Title: Homo sapiens TFB1M (Dimethyladenosine transferase 1, mitochondrial) [Q8WVM0] (entries 1 to 217 of 435)

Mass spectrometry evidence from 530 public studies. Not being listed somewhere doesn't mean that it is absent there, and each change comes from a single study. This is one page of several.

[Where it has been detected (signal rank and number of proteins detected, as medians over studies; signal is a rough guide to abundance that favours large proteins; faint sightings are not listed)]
OV231 cells — no. 580 of 7200 (1 study)
MelJuSo cells — no. 820 of 6700 (1 study)
OV81.2 cells — no. 1100 of 7200 (1 study)
iPSC-derived neurons — no. 1300 of 8100 (3 studies, 1100 to 3200)
CD4+ T cells — no. 1400 of 7700 (1 study)
IMR-90 cells — no. 1500 of 7500 (1 study)
HepG2 cells — no. 1500 of 6000 (20 studies, middle half 1100 to 2000)
PEO1 cells — no. 1500 of 6300 (1 study)
SK-BR-3 cells — no. 1500 of 5600 (1 study)
thyroid — no. 930 of 2200 (1 study)
VL-17A cells — no. 1600 of 6100 (1 study)
SU.86.86 cells — no. 1800 of 7900 (1 study)
KM12 cells — no. 1800 of 6700 (1 study)
embryoid bodies — no. 2100 of 9500 (1 study)
Hep3B2.1-7 cells — no. 1800 of 6600 (1 study)
HEK293 Flp-In cells — no. 2100 of 8400 (1 study)
SW1463 cells — no. 2200 of 8600 (1 study)
HepAD38 cells — no. 1600 of 4400 (1 study)
SW620 cells — no. 2000 of 6700 (4 studies, 1600 to 3100)
KM12SM cells — no. 2100 of 6700 (1 study)
OVCAR-3 cells — no. 2300 of 8700 (2 studies, 1200 to 3500)
C3A cells — no. 1500 of 3400 (1 study)
GP2d cells — no. 2000 of 6200 (1 study)
SK-MEL-2 cells — no. 2100 of 6600 (1 study)
SK-MEL-28 cells — no. 2700 of 11000 (1 study)
colorectal cancer organoids — no. 2100 of 6300 (2 studies)
H1299 cells — no. 2300 of 7300 (3 studies, 2000 to 3600)
SW480 cells — no. 2300 of 7400 (6 studies, 1500 to 4100)
BT-474 cells — no. 2100 of 6100 (3 studies, 2000 to 2700)
U-87 MG cells — no. 2400 of 7900 (2 studies, 1700 to 3000)
RD cells — no. 2300 of 7700 (2 studies, 2300 to 2400)
KM12C cells — no. 2200 of 6800 (1 study)
induced hepatocytes — no. 2100 of 5900 (1 study)
induced pluripotent stem cells — no. 2400 of 7800 (13 studies, middle half 1900 to 3000)
Huh7 cells (Homo sapiens with Severe acute respiratory syndrome coronavirus 2) — no. 2500 of 7600 (1 study)
293T cells — no. 2500 of 7600 (1 study)
293T cells (Homo sapiens with Severe acute respiratory syndrome coronavirus 2) — no. 2500 of 7600 (1 study)
K562 cells — no. 2300 of 6100 (21 studies, middle half 2000 to 2700)
A2780 cells — no. 2500 of 7300 (3 studies, 1800 to 3000)
bladder cancer cell lines — no. 2000 of 4900 (1 study)
N/TERT-1 keratinocytes — no. 2400 of 6900 (1 study)
451Lu cells — no. 1800 of 4000 (1 study)
1321N1 cells — no. 3100 of 11000 (1 study)
lymphoma cell lines — no. 2800 of 9100 (1 study)
TT cells — no. 2700 of 8100 (1 study)
T cells — no. 2000 of 4400 (1 study)
HL-60 cells — no. 2300 of 5700 (3 studies, 2200 to 3700)
VM-Cub-1 cells — no. 1500 of 2400 (1 study)
D283 Med cells — no. 2900 of 9600 (1 study)
H460 cells — no. 2500 of 6500 (1 study)
MCF10A cells — no. 2600 of 7200 (5 studies, 1500 to 2900)
LS180 cells — no. 3200 of 11000 (1 study)
colorectal adenoma — no. 2400 of 6300 (2 studies, 2300 to 2500)
occipital artery — no. 2000 of 4200 (1 study)
HCCLM3 cells — no. 2400 of 5800 (1 study)
NCI-H660 cells — no. 3000 of 9500 (1 study)
MDA-MB-231-LM2 cells — no. 2300 of 5600 (1 study)
PC-3 cells — no. 2600 of 7200 (6 studies, 1800 to 3400)
HD-MB03 cells — no. 2100 of 4300 (2 studies, 1700 to 2400)
BxPC-3 cells — no. 1800 of 3400 (2 studies)
HaCaT cells — no. 3000 of 9000 (2 studies, 2900 to 3000)
low-grade serous ovarian cancer cells — no. 1800 of 3400 (1 study)
glioma stem cells — no. 2600 of 7000 (3 studies, 2100 to 4200)
iPSC-derived astrocytes — no. 2600 of 6900 (2 studies, 1400 to 3900)
pancreatic cancer cells — no. 2600 of 6300 (3 studies, 1800 to 4000)
patient-derived tumoroids — no. 2600 of 6600 (1 study)
HT-29 cells — no. 3000 of 8300 (4 studies, 2500 to 3100)
A375 cells — no. 2600 of 6200 (10 studies, middle half 2200 to 3200)
LNCaP cells — no. 2600 of 6100 (6 studies, 1400 to 3600)
COR-L24 cells — no. 3000 of 8500 (1 study)
HFFF-TERT fibroblasts (Homo sapiens with human cytomegalovirus) — no. 2500 of 5800 (1 study)
HCT116 cells — no. 2500 of 6000 (25 studies, middle half 2100 to 2900)
LNCaP AI cells — no. 2700 of 6700 (1 study)
Flp-In 293 cells — no. 2900 of 7700 (1 study)
glioblastoma stem cells — no. 1800 of 2900 (2 studies, 1600 to 2100)
Ramos cells — no. 2500 of 5500 (4 studies, 2200 to 4400)
JHOC-5 cells — no. 2800 of 6900 (2 studies, 2700 to 2800)
U251 cells — no. 2700 of 6600 (2 studies, 2400 to 3100)
HEK293T cells — no. 2700 of 6300 (27 studies, middle half 2400 to 3300)
ES-2 cells — no. 2400 of 4800 (1 study)
SNU-423 cells — no. 2800 of 6600 (1 study)
KYSE-270 cells — no. 3100 of 8300 (1 study)
A375R cells — no. 2600 of 5600 (1 study)
embryonic stem cells — no. 2900 of 7200 (5 studies, 2500 to 3800)
breast tumor — no. 2300 of 4600 (1 study)
HT-1080 cells — no. 3100 of 8200 (3 studies, 2800 to 3800)
iPSC-derived cardiomyocyte differentiation culture — no. 2300 of 4400 (1 study)
prostate cancer organoids — no. 2900 of 7100 (1 study)
Panc-1 cells — no. 2800 of 6600 (5 studies, 1900 to 3200)
cultured cancer cells — no. 3200 of 8300 (1 study)
Huh7 cells — no. 3000 of 7500 (8 studies, middle half 2500 to 3300)
MD55A3 cells — no. 3000 of 7700 (1 study)
U2OS cells — no. 3000 of 7400 (9 studies, middle half 2600 to 3700)
T47D cells — no. 2700 of 5700 (2 studies, 1900 to 3400)
LP-1 cells — no. 3200 of 8100 (1 study)
induced regulatory T cells — no. 2100 of 3500 (1 study)
brain endothelial cells — no. 3300 of 8500 (1 study)
IGROV1 cells — no. 2600 of 5200 (1 study)
RPE-1 cells — no. 2500 of 4600 (1 study)
T-REx-293 cells — no. 3400 of 8900 (1 study)
K029A cells — no. 2900 of 6300 (1 study)
Jurkat cells — no. 3100 of 7500 (8 studies, middle half 3000 to 3800)
MO3.13 cells — no. 2000 of 3200 (1 study)
BE(2)-C cells — no. 3100 of 7400 (1 study)
A431 cells — no. 3300 of 8000 (2 studies, 2400 to 4100)
H441 cells — no. 3200 of 7700 (2 studies, 2900 to 3500)
HAP1 cells — no. 3100 of 7100 (8 studies, middle half 3000 to 3700)
SK-N-BE(2) cells — no. 3000 of 6600 (2 studies, 2700 to 3200)
trophectoderm-like cells — no. 3400 of 8600 (1 study)
HSMM-C3 cells — no. 2400 of 4100 (1 study)
SCaBER cells — no. 2700 of 5400 (1 study)
MEG-01 cells — no. 3200 of 7300 (2 studies, 2500 to 3900)
SH-SY5Y cells — no. 3400 of 8400 (9 studies, middle half 2800 to 3600)
OECM-1 cells — no. 3000 of 6700 (1 study)
Ewing sarcoma cells — no. 3200 of 7300 (1 study)
prostate cancer cells — no. 3400 of 8400 (2 studies, 3100 to 3800)
keratinocytes — no. 2600 of 4900 (1 study)
HEK293 cells — no. 3200 of 7100 (29 studies, middle half 2400 to 3500)
NB1 cells — no. 3400 of 8300 (2 studies, 3200 to 3600)
HMC3 cells — no. 3400 of 8100 (2 studies, 3300 to 3500)
prostate tumor orthograft (Homo sapiens with Mus musculus) — no. 2000 of 3000 (1 study)
NLF cells — no. 2300 of 3600 (1 study)
dermal microvascular endothelial cells — no. 3100 of 6700 (2 studies, 2600 to 3600)
QBI-293 cells — no. 3200 of 7000 (1 study)
brain microvascular endothelial cells — no. 3100 of 6500 (2 studies, 1500 to 4600)
neural stem cells — no. 3500 of 8400 (2 studies, 2900 to 4100)
RH36 cells — no. 2500 of 4300 (1 study)
cerebral organoids — no. 2700 of 5100 (2 studies)
fibroblasts — no. 3200 of 7200 (2 studies, 2700 to 3800)
foreskin fibroblasts — no. 3600 of 9000 (1 study)
colon cancer cells — no. 3000 of 6100 (1 study)
liver — no. 2800 of 5200 (4 studies, 680 to 5100)
skeletal muscle — no. 2600 of 4600 (2 studies, 2200 to 3100)
PSN1 cells — no. 3700 of 8900 (1 study)
lung endothelial cells — no. 3600 of 8500 (1 study)
gastric cancer cell lines — no. 3400 of 7500 (1 study)
OE33 cells — no. 2700 of 4600 (2 studies, 2100 to 3300)
OPM-2 cells — no. 3600 of 8100 (1 study)
A549 cells (Homo sapiens with Simian adenovirus Y25 with Severe acute respiratory syndrome coronavirus 2) — no. 3200 of 6400 (1 study)
SUM159PT cells — no. 3000 of 5600 (5 studies, 1900 to 4000)
Huh7 cells (Homo sapiens with SARS coronavirus) — no. 3200 of 6500 (1 study)
Calu-3 cells — no. 3400 of 7400 (2 studies, 3000 to 3900)
HEK293T cells (Homo sapiens with Severe acute respiratory syndrome coronavirus 2) — no. 2900 of 5200 (1 study)
Caco-2 cells (Homo sapiens with Severe acute respiratory syndrome coronavirus 2) — no. 3100 of 5900 (2 studies, 2900 to 3200)
THP-1 macrophages (Homo sapiens with Vaccinia virus) — no. 3400 of 7200 (1 study)
MV4-11 cells — no. 3400 of 7400 (3 studies, 3400 to 4400)
stem cell-derived cerebral organoids — no. 3000 of 5600 (1 study)
NBL-S cells — no. 2500 of 3900 (1 study)
SK-MEL-147 cells — no. 3600 of 8000 (1 study)
proximal tubular epithelial cells — no. 3200 of 6400 (1 study)
kidney endothelial cells — no. 3700 of 8500 (1 study)
T-ALL cells — no. 2800 of 4800 (2 studies, 1100 to 4500)
NCI-H2030 cells — no. 3200 of 6200 (1 study)
iPSC-derived cardiac cells — no. 3400 of 6800 (1 study)
induced neurons — no. 3600 of 7600 (3 studies, 2700 to 5200)
CuFi-5 cells — no. 2500 of 3700 (1 study)
Huh7 cells (Homo sapiens with MERS coronavirus) — no. 3400 of 6900 (1 study)
blood outgrowth endothelial cells — no. 3800 of 8300 (1 study)
temporal artery — no. 2700 of 4200 (1 study)
DLD-1 cells — no. 3600 of 7800 (4 studies, 2700 to 4100)
hepatocytes — no. 3000 of 5200 (2 studies, 2800 to 3200)
MIA PaCa-2 cells — no. 3400 of 6800 (5 studies, 2600 to 4200)
colon organoids — no. 3600 of 7500 (1 study)
HMy2.C1R cells — no. 3600 of 7700 (1 study)
iPSC-derived endothelial cells — no. 3400 of 6700 (1 study)
22Rv1 cells — no. 3300 of 6300 (4 studies, 2800 to 4000)
WaGa cells (Homo sapiens with Merkel cell polyomavirus) — no. 2700 of 4200 (1 study)
heart — no. 2700 of 4200 (1 study)
SK-N-SH cells (Homo sapiens with Severe acute respiratory syndrome coronavirus 2) — no. 2800 of 4600 (1 study)
SW480 and SW620 cells — no. 2500 of 3700 (1 study)
LPS141 cells — no. 3400 of 6600 (1 study)
SEM cells — no. 3800 of 8100 (1 study)
MM6 cells — no. 3200 of 5900 (1 study)
hESC-derived organoids — no. 3500 of 7200 (1 study)
WM239A cells — no. 3600 of 7200 (1 study)
aortic endothelial cells — no. 3900 of 8600 (1 study)
THP-1 cells — no. 3000 of 5100 (5 studies, 450 to 3800)
head and neck squamous cell carcinoma tumor — no. 4000 of 9200 (1 study)
MDA-MB-468 cells — no. 3500 of 6700 (3 studies, 2300 to 4500)
SK-N-BE(2)-C cells — no. 2900 of 4700 (1 study)
HFF-1 cells — no. 3600 of 7200 (2 studies, 3500 to 3800)
KG-1 cells — no. 3300 of 6000 (1 study)
neural progenitor cells — no. 3700 of 7500 (2 studies, 3400 to 4000)
iPSC-derived cardiomyocytes — no. 3500 of 6500 (3 studies, 2500 to 4200)
DKFZ-BT66 cells — no. 3200 of 5700 (1 study)
skin tumor — no. 3500 of 6500 (1 study)
DU145 cells — no. 3400 of 6200 (2 studies, 2800 to 4000)
cerebral cortex — no. 3400 of 6100 (2 studies, 3100 to 3700)
rectal cancer — no. 2700 of 4000 (1 study)
fibroblasts (Homo sapiens with Human betaherpesvirus 5) — no. 3600 of 6900 (1 study)
HUVEC-CS cells — no. 3300 of 5900 (1 study)
KMS-34 cells — no. 3000 of 4700 (1 study)
iPSC-derived macrophages — no. 4100 of 9100 (1 study)
intestinal organoid monolayers (Homo sapiens with microbial community) — no. 3500 of 6300 (1 study)
cancer-associated fibroblasts — no. 3600 of 6700 (2 studies, 2700 to 4400)
NALM-6 cells — no. 3900 of 8100 (1 study)
EA.hy926 cells — no. 3900 of 7900 (2 studies, 3700 to 4100)
A549 cells (Homo sapiens with Influenza A virus) — no. 4100 of 8800 (2 studies, 2700 to 5600)
SK-N-BE(2) cells (Homo sapiens with Human alphaherpesvirus 3) — no. 3300 of 5600 (1 study)
kidney tubular epithelial cells — no. 4300 of 9200 (1 study)
RKO cells — no. 3800 of 7300 (3 studies, 3400 to 4600)
Huh7 xenograft tumor (Homo sapiens with Mus musculus) — no. 3000 of 4400 (1 study)
MEL202 R625G-DEG cells — no. 4000 of 7900 (1 study)
HPAC cells — no. 3500 of 6100 (1 study)
A673 cells — no. 3400 of 5900 (2 studies, 3100 to 3800)
retinal pigment epithelium — no. 3800 of 7100 (1 study)
Caco-2 cells — no. 3000 of 4500 (3 studies, 1300 to 3300)
luminal progenitor cells — no. 3400 of 5800 (1 study)
colon goblet cells — no. 3700 of 6800 (1 study)
U937 cells — no. 3700 of 6800 (2 studies, 3200 to 4200)
Calu-3 cells (Homo sapiens with Severe acute respiratory syndrome coronavirus 2) — no. 3900 of 7400 (3 studies, 3000 to 3900)
bone marrow mesenchymal stem cells — no. 3800 of 7100 (1 study)
A549-ACE2 cells — no. 3200 of 5100 (1 study)
A549-ACE2 cells (Homo sapiens with Severe acute respiratory syndrome coronavirus 2) — no. 3300 of 5200 (1 study)
BLM cells — no. 4000 of 7700 (1 study)
HUVEC — no. 3900 of 7500 (4 studies, 3300 to 4100)
pluripotent stem cells — no. 3400 of 5600 (1 study)